# Metabolites identified in the liver of mouse fetuses at embryonic day 17.5

Livers were taken from mouse fetuses at day 17.5 of gestation, and their small molecules were identified by untargeted LC-MS/MS with spectral library matching. The mothers were part of a maternal immune activation study, in which dams were injected with the viral mimic poly(I:C) or with saline. Some dams were also given the antibiotic streptomycin to deplete their gut microbiota. The list pools all of these conditions. At this stage the fetal liver is still mainly a blood-forming organ.

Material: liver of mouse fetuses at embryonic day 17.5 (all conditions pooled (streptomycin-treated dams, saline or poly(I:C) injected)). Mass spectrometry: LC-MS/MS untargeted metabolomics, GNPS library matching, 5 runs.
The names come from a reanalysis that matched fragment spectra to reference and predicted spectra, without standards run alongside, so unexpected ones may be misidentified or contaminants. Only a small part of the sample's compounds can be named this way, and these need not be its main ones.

| Molecule | Runs seen in |
| --- | --- |
| Inosine | 5/5 |
| N6-Succinyladenosine | 5/5 |
| Glutamic acid | 3/5 |
| N6-Succinyl-AMP | 2/5 |
| Phenylalanine | 2/5 |
| Tyrosine | 2/5 |

Most of the identified compounds are nucleosides, purine intermediates or amino acids, which is typical of a short list produced by library matching.